Rarres2 (Retinoic acid receptor responder protein 2) in Rattus norvegicus

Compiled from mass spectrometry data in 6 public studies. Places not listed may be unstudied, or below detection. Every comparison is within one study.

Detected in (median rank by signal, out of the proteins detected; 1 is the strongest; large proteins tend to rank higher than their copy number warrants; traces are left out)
cerebrospinal fluid — rank 470 of 990 (1 study)
kidney tubules — rank 3000 of 5900 (1 study)
heart — rank 3500 of 6700 (1 study)
glomerulus — rank 3400 of 6200 (1 study)
bone marrow mesenchymal stromal cells — rank 4500 of 7300 (1 study)

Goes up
left ventricular myocardium of adult male Sprague-Dawley rats | 4 h after 13.5 min ischemia-reperfusion vs early time point, without preconditioning | 1.6x (n=8)

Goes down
left ventricular myocardium of adult male Sprague-Dawley rats | ischemic preconditioning vs no preconditioning, 4 h after reperfusion from 13.5 min ischemia | 1.7x (n=8)

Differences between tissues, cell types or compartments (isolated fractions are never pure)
femoral bone tissue of rats | defect callus with scaffold vs contralateral bone, non-diabetic rats, 21 days | 1.7x lower (n=4)
femoral bone tissue of rats | defect callus with scaffold vs contralateral bone, diabetic rats, 21 days | 1.5x lower (n=4)